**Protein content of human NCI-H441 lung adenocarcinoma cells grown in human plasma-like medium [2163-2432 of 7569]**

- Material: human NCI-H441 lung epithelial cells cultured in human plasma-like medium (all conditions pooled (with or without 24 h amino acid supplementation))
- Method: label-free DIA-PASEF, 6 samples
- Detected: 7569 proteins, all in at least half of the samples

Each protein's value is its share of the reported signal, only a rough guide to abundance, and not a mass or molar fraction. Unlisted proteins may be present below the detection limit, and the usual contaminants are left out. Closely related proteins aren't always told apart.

| Gene name | Description | Abundance (ppm) | Detected in |
| --- | --- | --- | --- |
| NSFL1C | NSFL1 cofactor p47 | 71 | 6/6 |
| ABR | Active breakpoint cluster region-related protein | 71 | 6/6 |
| HTRA2 | Serine protease HTRA2, mitochondrial | 71 | 6/6 |
| LRRFIP1 | Leucine-rich repeat flightless-interacting protein 1 | 71 | 6/6 |
| RAE1 | mRNA export factor RAE1 | 71 | 6/6 |
| NFS1 | Cysteine desulfurase | 71 | 6/6 |
| ANKFY1 | Rabankyrin-5 | 71 | 6/6 |
| NUDT4 | Diphosphoinositol polyphosphate phosphohydrolase 2 | 70 | 6/6 |
| ATAD1 | Outer mitochondrial transmembrane helix translocase | 70 | 6/6 |
| CHTOP | Chromatin target of PRMT1 protein | 70 | 6/6 |
| SLK | STE20-like serine/threonine-protein kinase | 70 | 6/6 |
| NUBP2 | Cytosolic Fe-S cluster assembly factor NUBP2 | 70 | 6/6 |
| SNX12 | Sorting nexin-12 | 70 | 6/6 |
| SCAMP3 | Secretory carrier-associated membrane protein 3 | 70 | 6/6 |
| LCLAT1 | Lysocardiolipin acyltransferase 1 | 70 | 6/6 |
| GSK3B | Glycogen synthase kinase-3 beta | 70 | 6/6 |
| SON | Protein SON | 70 | 6/6 |
| PLOD1 | Procollagen-lysine,2-oxoglutarate 5-dioxygenase 1 | 70 | 6/6 |
| THUMPD1 | THUMP domain-containing protein 1 | 70 | 6/6 |
| LEMD2 | LEM domain-containing protein 2 | 70 | 6/6 |
| PKN2 | Serine/threonine-protein kinase N2 | 70 | 6/6 |
| BAG5 | BAG family molecular chaperone regulator 5 | 70 | 6/6 |
| DNAJC19 | Mitochondrial import inner membrane translocase subunit TIM14 | 69 | 6/6 |
| COPS3 | COP9 signalosome complex subunit 3 | 69 | 6/6 |
| ARHGAP17 | Rho GTPase-activating protein 17 | 69 | 6/6 |
| MRPL28 | Large ribosomal subunit protein bL28m | 69 | 6/6 |
| MRPS16 | Small ribosomal subunit protein bS16m | 69 | 6/6 |
| NCLN | BOS complex subunit NCLN | 69 | 6/6 |
| AGFG1 | Arf-GAP domain and FG repeat-containing protein 1 | 69 | 6/6 |
| AQR | RNA helicase aquarius | 69 | 6/6 |
| POLR2A | DNA-directed RNA polymerase II subunit RPB1 | 69 | 6/6 |
| VPS45 | Vacuolar protein sorting-associated protein 45 | 69 | 6/6 |
| SEC63 | Translocation protein SEC63 homolog | 69 | 6/6 |
| PLPBP | Pyridoxal phosphate homeostasis protein | 69 | 6/6 |
| PDPR | Pyruvate dehydrogenase phosphatase regulatory subunit, mitochondrial | 69 | 6/6 |
| POGLUT3 | Protein O-glucosyltransferase 3 | 69 | 6/6 |
| SNX27 | Sorting nexin-27 | 69 | 6/6 |
| USP15 | Ubiquitin carboxyl-terminal hydrolase 15 | 69 | 6/6 |
| FNTA | Protein farnesyltransferase/geranylgeranyltransferase type-1 subunit alpha | 69 | 6/6 |
| MFSD10 | Major facilitator superfamily domain-containing protein 10 | 69 | 6/6 |
| ARSA | Arylsulfatase A | 69 | 6/6 |
| DRAP1 | Dr1-associated corepressor | 69 | 6/6 |
| TRIM16 | Tripartite motif-containing protein 16 | 69 | 6/6 |
| HNRNPLL | Heterogeneous nuclear ribonucleoprotein L-like | 69 | 6/6 |
| FAHD1 | Oxaloacetate tautomerase FAHD1, mitochondrial | 69 | 6/6 |
| KPNA3 | Importin subunit alpha-4 | 69 | 6/6 |
| STXBP2 | Syntaxin-binding protein 2 | 69 | 6/6 |
| GTF3C2 | General transcription factor 3C polypeptide 2 | 68 | 6/6 |
| NOLC1 | Nucleolar and coiled-body phosphoprotein 1 | 68 | 6/6 |
| SEC23B | Protein transport protein Sec23B | 68 | 6/6 |
| HNRNPH2 | Heterogeneous nuclear ribonucleoprotein H2 | 68 | 6/6 |
| CCS | Copper chaperone for superoxide dismutase | 68 | 6/6 |
| ATP9A | Probable phospholipid-transporting ATPase IIA | 68 | 6/6 |
| NDUFS5 | NADH dehydrogenase [ubiquinone] iron-sulfur protein 5 | 68 | 6/6 |
| HEBP2 | Heme-binding protein 2 | 68 | 6/6 |
| RAB11FIP1 | Rab11 family-interacting protein 1 | 68 | 6/6 |
| YARS2 | Tyrosine--tRNA ligase, mitochondrial | 68 | 6/6 |
| RRAS | Ras-related protein R-Ras | 68 | 6/6 |
| YKT6 | Synaptobrevin homolog YKT6 | 68 | 6/6 |
| CIB1 | Calcium and integrin-binding protein 1 | 68 | 6/6 |
| TBL2 | Transducin beta-like protein 2 | 68 | 6/6 |
| JUNB | Transcription factor JunB | 68 | 6/6 |
| IWS1 | Protein IWS1 homolog | 68 | 6/6 |
| KIF2C | Kinesin-like protein KIF2C | 68 | 6/6 |
| MANBA | Beta-mannosidase | 68 | 6/6 |
| HSPBP1 | Hsp70-binding protein 1 | 68 | 6/6 |
| ZC3H15 | Zinc finger CCCH domain-containing protein 15 | 68 | 6/6 |
| POLR2L | DNA-directed RNA polymerases I, II, and III subunit RPABC5 | 68 | 6/6 |
| UBE2G1 | Ubiquitin-conjugating enzyme E2 G1 | 68 | 6/6 |
| PLRG1 | Pleiotropic regulator 1 | 67 | 6/6 |
| SUPT4H1 | Transcription elongation factor SPT4 | 67 | 6/6 |
| APOO | MICOS complex subunit MIC26 | 67 | 6/6 |
| KHDRBS3 | KH domain-containing, RNA-binding, signal transduction-associated protein 3 | 67 | 6/6 |
| THOC3 | THO complex subunit 3 | 67 | 6/6 |
| ERGIC3 | Endoplasmic reticulum-Golgi intermediate compartment protein 3 | 67 | 6/6 |
| MRPL45 | Large ribosomal subunit protein mL45 | 67 | 6/6 |
| PLXNB2 | Plexin-B2 | 67 | 6/6 |
| XRN2 | 5'-3' exoribonuclease 2 | 67 | 6/6 |
| RRP1B | Ribosomal RNA processing protein 1 homolog B | 67 | 6/6 |
| AFG3L2 | Mitochondrial inner membrane m-AAA protease component AFG3L2 | 67 | 6/6 |
| EXOSC3 | Exosome complex component RRP40 | 67 | 6/6 |
| RBM12B | RNA-binding protein 12B | 67 | 6/6 |
| PRP4K | Serine/threonine-protein kinase PRP4 homolog | 67 | 6/6 |
| LMCD1 | LIM and cysteine-rich domains protein 1 | 67 | 6/6 |
| NUFIP2 | FMR1-interacting protein NUFIP2 | 67 | 6/6 |
| MORF4L2 | Mortality factor 4-like protein 2 | 67 | 6/6 |
| RPIA | Ribose-5-phosphate isomerase | 67 | 6/6 |
| SRPRA | Signal recognition particle receptor subunit alpha | 67 | 6/6 |
| EEA1 | Early endosome antigen 1 | 67 | 6/6 |
| SUPT5H | Transcription elongation factor SPT5 | 67 | 6/6 |
| PAWR | PRKC apoptosis WT1 regulator protein | 67 | 6/6 |
| PTK2 | Focal adhesion kinase 1 | 67 | 6/6 |
| ABHD12 | Lysophosphatidylserine lipase ABHD12 | 67 | 6/6 |
| LYPLAL1 | Lysophospholipase-like protein 1 | 67 | 6/6 |
| CLIC4 | Chloride intracellular channel protein 4 | 66 | 6/6 |
| EHD2 | EH domain-containing protein 2 | 66 | 6/6 |
| RABL3 | Rab-like protein 3 | 66 | 6/6 |
| MRPS11 | Small ribosomal subunit protein uS11m | 66 | 6/6 |
| EXOSC5 | Exosome complex component RRP46 | 66 | 6/6 |
| PPP5C | Serine/threonine-protein phosphatase 5 | 66 | 6/6 |
| RABIF | Guanine nucleotide exchange factor MSS4 | 66 | 6/6 |
| KDM1A | Lysine-specific histone demethylase 1A | 66 | 6/6 |
| RNMT | mRNA cap guanine-N(7) methyltransferase | 66 | 6/6 |
| TMED4 | Transmembrane emp24 domain-containing protein 4 | 66 | 6/6 |
| XPNPEP3 | Xaa-Pro aminopeptidase 3 | 66 | 6/6 |
| NELFCD | Negative elongation factor C/D | 66 | 6/6 |
| VPS13A | Intermembrane lipid transfer protein VPS13A | 66 | 6/6 |
| GNA13 | Guanine nucleotide-binding protein subunit alpha-13 | 66 | 6/6 |
| CFAP20 | Cilia- and flagella-associated protein 20 | 66 | 6/6 |
| GGT1 | Glutathione hydrolase 1 proenzyme | 66 | 6/6 |
| PALLD | Palladin | 66 | 6/6 |
| LIG3 | DNA ligase 3 | 66 | 6/6 |
| SMIM20 | Small integral membrane protein 20 | 66 | 6/6 |
| RAB3GAP2 | Rab3 GTPase-activating protein non-catalytic subunit | 66 | 6/6 |
| TRIM2 | Tripartite motif-containing protein 2 | 66 | 6/6 |
| GAN | Gigaxonin | 66 | 6/6 |
| YME1L1 | ATP-dependent zinc metalloprotease YME1L1 | 66 | 6/6 |
| EXOSC8 | Exosome complex component RRP43 | 66 | 6/6 |
| ATP6V1E1 | V-type proton ATPase subunit E 1 | 66 | 6/6 |
| RMDN1 | Regulator of microtubule dynamics protein 1 | 66 | 6/6 |
| SEL1L | Protein sel-1 homolog 1 | 66 | 6/6 |
| PUDP | Pseudouridine-5'-phosphatase | 66 | 6/6 |
| RAD50 | DNA repair protein RAD50 | 65 | 6/6 |
| TMX2 | Thioredoxin-related transmembrane protein 2 | 65 | 6/6 |
| MPST | 3-mercaptopyruvate sulfurtransferase | 65 | 6/6 |
| GBF1 | Golgi-specific brefeldin A-resistance guanine nucleotide exchange factor 1 | 65 | 6/6 |
| PPP4R1 | Serine/threonine-protein phosphatase 4 regulatory subunit 1 | 65 | 6/6 |
| TIA1 | Cytotoxic granule associated RNA binding protein TIA1 | 65 | 6/6 |
| TMEM38B | Trimeric intracellular cation channel type B | 65 | 6/6 |
| PRPF4 | U4/U6 small nuclear ribonucleoprotein Prp4 | 65 | 6/6 |
| PBK | Lymphokine-activated killer T-cell-originated protein kinase | 65 | 6/6 |
| UBXN4 | UBX domain-containing protein 4 | 65 | 6/6 |
| PRPF3 | U4/U6 small nuclear ribonucleoprotein Prp3 | 65 | 6/6 |
| AHCYL1 | S-adenosylhomocysteine hydrolase-like protein 1 | 65 | 6/6 |
| CYTH2 | Cytohesin-2 | 65 | 6/6 |
| RBM34 | RNA-binding protein 34 | 65 | 6/6 |
| AP3S1 | AP-3 complex subunit sigma-1 | 65 | 6/6 |
| CDK9 | Cyclin-dependent kinase 9 | 65 | 6/6 |
| RTF1 | RNA polymerase-associated protein RTF1 homolog | 65 | 6/6 |
| NMD3 | 60S ribosomal export protein NMD3 | 65 | 6/6 |
| EXOC7 | Exocyst complex component 7 | 65 | 6/6 |
| SLC25A6 | ADP/ATP translocase 3 | 65 | 6/6 |
| DPAGT1 | UDP-N-acetylglucosamine--dolichyl-phosphate N-acetylglucosaminephosphotransferase | 64 | 6/6 |
| LHPP | Phospholysine phosphohistidine inorganic pyrophosphate phosphatase | 64 | 6/6 |
| GLYR1 | Cytokine-like nuclear factor N-PAC | 64 | 6/6 |
| SCO1 | Protein SCO1 homolog, mitochondrial | 64 | 6/6 |
| IRF2BP2 | Interferon regulatory factor 2-binding protein 2 | 64 | 6/6 |
| NOP9 | Nucleolar protein 9 | 64 | 6/6 |
| NECAP2 | Adaptin ear-binding coat-associated protein 2 | 64 | 6/6 |
| NELFB | Negative elongation factor B | 64 | 6/6 |
| FBXL18 | F-box/LRR-repeat protein 18 | 64 | 6/6 |
| AK6 | Adenylate kinase isoenzyme 6 | 64 | 6/6 |
| SMYD5 | Protein-lysine N-trimethyltransferase SMYD5 | 64 | 6/6 |
| SCAMP1 | Secretory carrier-associated membrane protein 1 | 64 | 6/6 |
| ALKBH5 | RNA demethylase ALKBH5 | 64 | 6/6 |
| NOL11 | Nucleolar protein 11 | 64 | 6/6 |
| TP53BP1 | TP53-binding protein 1 | 64 | 6/6 |
| RAB5IF | GEL complex subunit OPTI | 64 | 6/6 |
| MCAT | Malonyl-CoA-acyl carrier protein transacylase, mitochondrial | 64 | 6/6 |
| SNAP23 | Synaptosomal-associated protein 23 | 64 | 6/6 |
| NOC4L | Nucleolar complex protein 4 homolog | 64 | 6/6 |
| NUP88 | Nuclear pore complex protein Nup88 | 64 | 6/6 |
| POLR2E | DNA-directed RNA polymerases I, II, and III subunit RPABC1 | 64 | 6/6 |
| CD2BP2 | CD2 antigen cytoplasmic tail-binding protein 2 | 64 | 6/6 |
| RMDN3 | Regulator of microtubule dynamics protein 3 | 64 | 6/6 |
| GEMIN5 | Gem-associated protein 5 | 64 | 6/6 |
| BLM | RecQ-like DNA helicase BLM | 64 | 6/6 |
| HSPA14 | Heat shock 70 kDa protein 14 | 64 | 6/6 |
| ATP6AP1 | V-type proton ATPase subunit S1 | 63 | 6/6 |
| PNO1 | RNA-binding protein PNO1 | 63 | 6/6 |
| ALG10 | Dol-P-Glc:Glc(2)Man(9)GlcNAc(2)-PP-Dol alpha-1,2-glucosyltransferase | 63 | 6/6 |
| BCAR1 | Breast cancer anti-estrogen resistance protein 1 | 63 | 6/6 |
| WRNIP1 | ATPase WRNIP1 | 63 | 6/6 |
| ACADSB | Short/branched chain specific acyl-CoA dehydrogenase, mitochondrial | 63 | 6/6 |
| DDX56 | Probable ATP-dependent RNA helicase DDX56 | 63 | 6/6 |
| NDUFA6 | NADH dehydrogenase [ubiquinone] 1 alpha subcomplex subunit 6 | 63 | 6/6 |
| SDF4 | 45 kDa calcium-binding protein | 63 | 6/6 |
| BCCIP | BRCA2 and CDKN1A-interacting protein | 63 | 6/6 |
| CASP6 | Caspase-6 | 63 | 6/6 |
| CDC123 | Translation initiation factor eIF2 assembly protein | 63 | 6/6 |
| TBRG4 | FAST kinase domain-containing protein 4 | 63 | 6/6 |
| PLBD2 | Putative phospholipase B-like 2 | 63 | 6/6 |
| MRPL46 | Large ribosomal subunit protein mL46 | 63 | 6/6 |
| MRPL10 | Large ribosomal subunit protein uL10m | 63 | 6/6 |
| UAP1 | UDP-N-acetylhexosamine pyrophosphorylase | 63 | 6/6 |
| SNRPC | U1 small nuclear ribonucleoprotein C | 63 | 6/6 |
| PFKM | ATP-dependent 6-phosphofructokinase, muscle type | 63 | 6/6 |
| NUP160 | Nuclear pore complex protein Nup160 | 63 | 6/6 |
| DIABLO | Diablo IAP-binding mitochondrial protein | 63 | 6/6 |
| RAB23 | Ras-related protein Rab-23 | 63 | 6/6 |
| IPO8 | Importin-8 | 63 | 6/6 |
| SEPHS1 | Selenide, water dikinase 1 | 63 | 6/6 |
| AASDHPPT | L-aminoadipate-semialdehyde dehydrogenase-phosphopantetheinyl transferase | 63 | 6/6 |
| IDH3G | Isocitrate dehydrogenase [NAD] subunit gamma, mitochondrial | 63 | 6/6 |
| BCS1L | Mitochondrial chaperone BCS1 | 63 | 6/6 |
| PURB | Transcriptional regulator protein Pur-beta | 63 | 6/6 |
| ZFR | Zinc finger RNA-binding protein | 63 | 6/6 |
| TATDN1 | Deoxyribonuclease TATDN1 | 63 | 6/6 |
| PEX14 | Peroxisomal membrane protein PEX14 | 63 | 6/6 |
| NAA20 | N-alpha-acetyltransferase 20 | 63 | 6/6 |
| ACAD8 | Isobutyryl-CoA dehydrogenase, mitochondrial | 62 | 6/6 |
| ATP2B4 | Plasma membrane calcium-transporting ATPase 4 | 62 | 6/6 |
| LNPK | Endoplasmic reticulum junction formation protein lunapark | 62 | 6/6 |
| TUBG1 | Tubulin gamma-1 chain | 62 | 6/6 |
| SKIC3 | Superkiller complex protein 3 | 62 | 6/6 |
| NUP50 | Nuclear pore complex protein Nup50 | 62 | 6/6 |
| SELENBP1 | Methanethiol oxidase | 62 | 6/6 |
| NUDT16 | U8 snoRNA-decapping enzyme | 62 | 6/6 |
| TSG101 | Tumor susceptibility gene 101 protein | 62 | 6/6 |
| PDCD5 | Programmed cell death protein 5 | 62 | 6/6 |
| UTP15 | U3 small nucleolar RNA-associated protein 15 homolog | 62 | 6/6 |
| TBC1D15 | TBC1 domain family member 15 | 62 | 6/6 |
| SPINT2 | Kunitz-type protease inhibitor 2 | 62 | 6/6 |
| GLRX | Glutaredoxin-1 | 62 | 6/6 |
| DCTN1 | Dynactin subunit 1 | 62 | 6/6 |
| FSHR | Follicle-stimulating hormone receptor | 62 | 6/6 |
| EXOC2 | Exocyst complex component 2 | 62 | 6/6 |
| RIDA | 2-iminobutanoate/2-iminopropanoate deaminase | 62 | 6/6 |
| TRIR | Telomerase RNA component interacting RNase | 62 | 6/6 |
| WDR11 | WD repeat-containing protein 11 | 61 | 6/6 |
| SWAP70 | Switch-associated protein 70 | 61 | 6/6 |
| NCAPD2 | Condensin complex subunit 1 | 61 | 6/6 |
| DOCK9 | Dedicator of cytokinesis protein 9 | 61 | 6/6 |
| TMED2 | Transmembrane emp24 domain-containing protein 2 | 61 | 6/6 |
| ADO | 2-aminoethanethiol dioxygenase | 61 | 6/6 |
| RP2 | Protein XRP2 | 61 | 6/6 |
| RCOR1 | REST corepressor 1 | 61 | 6/6 |
| MAP1S | Microtubule-associated protein 1S | 61 | 6/6 |
| RPS6KA1 | Ribosomal protein S6 kinase alpha-1 | 61 | 6/6 |
| MRM3 | rRNA methyltransferase 3, mitochondrial | 61 | 6/6 |
| ALG3 | Dol-P-Man:Man(5)GlcNAc(2)-PP-Dol alpha-1,3-mannosyltransferase | 61 | 6/6 |
| PLEKHA6 | Pleckstrin homology domain-containing family A member 6 | 61 | 6/6 |
| PCBD2 | Pterin-4-alpha-carbinolamine dehydratase 2 | 61 | 6/6 |
| CNPY3 | Protein canopy homolog 3 | 61 | 6/6 |
| ZMYM1 | Zinc finger MYM-type protein 1 | 61 | 6/6 |
| DNMT1 | DNA (cytosine-5)-methyltransferase 1 | 61 | 6/6 |
| NLE1 | Notchless protein homolog 1 | 61 | 6/6 |
| SNCG | Gamma-synuclein | 61 | 5/6 |
| MEMO1 | Protein MEMO1 | 61 | 6/6 |
| SLC12A2 | Solute carrier family 12 member 2 | 61 | 6/6 |
| WBP11 | WW domain-binding protein 11 | 61 | 6/6 |
| PIP4K2A | Phosphatidylinositol 5-phosphate 4-kinase type-2 alpha | 61 | 6/6 |
| NUP188 | Nucleoporin NUP188 | 61 | 6/6 |
| LRRC1 | Leucine-rich repeat-containing protein 1 | 61 | 6/6 |
| ZC3HC1 | Zinc finger C3HC-type protein 1 | 61 | 6/6 |
| TCAF2 | TRPM8 channel-associated factor 2 | 61 | 6/6 |
| RPE | Ribulose-phosphate 3-epimerase | 60 | 6/6 |
| ETFDH | Electron transfer flavoprotein-ubiquinone oxidoreductase, mitochondrial | 60 | 6/6 |
| SOAT1 | Sterol O-acyltransferase 1 | 60 | 6/6 |
| RANBP9 | Ran-binding protein 9 | 60 | 6/6 |
| SLC27A2 | Long-chain fatty acid transport protein 2 | 60 | 6/6 |
| HOOK1 | Protein Hook homolog 1 | 60 | 6/6 |
| GPAT3 | Glycerol-3-phosphate acyltransferase 3 | 60 | 6/6 |
| HAGH | Hydroxyacylglutathione hydrolase, mitochondrial | 60 | 6/6 |
| ANAPC4 | Anaphase-promoting complex subunit 4 | 60 | 6/6 |
| SYMPK | Symplekin | 60 | 6/6 |
| BTF3 | Transcription factor BTF3 | 60 | 6/6 |
| DDX24 | ATP-dependent RNA helicase DDX24 | 60 | 6/6 |
| TOR1AIP2 | Torsin-1A-interacting protein 2 | 60 | 6/6 |
| UNG | Uracil-DNA glycosylase | 60 | 6/6 |
| EML2 | Echinoderm microtubule-associated protein-like 2 | 60 | 6/6 |
| S100A8 | Protein S100-A8 | 60 | 6/6 |
| STARD10 | START domain-containing protein 10 | 60 | 6/6 |
| ATP1A3 | Sodium/potassium-transporting ATPase subunit alpha-3 | 60 | 6/6 |
| SMAP1 | Stromal membrane-associated protein 1 | 60 | 6/6 |
| COL1A1 | Collagen alpha-1(I) chain | 60 | 6/6 |
| MDC1 | Mediator of DNA damage checkpoint protein 1 | 60 | 6/6 |
| SCAMP4 | Secretory carrier-associated membrane protein 4 | 60 | 6/6 |
| STX4 | Syntaxin-4 | 60 | 6/6 |
| ACOX1 | Peroxisomal acyl-coenzyme A oxidase 1 | 60 | 6/6 |